Title: Xenopus tropicalis hspa5 (78 kDa glucose-regulated protein)

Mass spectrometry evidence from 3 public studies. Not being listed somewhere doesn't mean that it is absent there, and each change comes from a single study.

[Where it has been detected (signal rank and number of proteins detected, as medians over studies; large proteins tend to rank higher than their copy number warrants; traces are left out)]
embryo  rank 59 of 1900 (1 study)
toe tip with claw  rank 110 of 2100 (1 study)
toe tip  rank 130 of 2300 (1 study)
back skin  rank 130 of 2100 (1 study)

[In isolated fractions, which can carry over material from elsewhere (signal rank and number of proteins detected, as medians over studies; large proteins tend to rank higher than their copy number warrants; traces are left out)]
skin, stratum corneum  rank 89 of 1200 (1 study)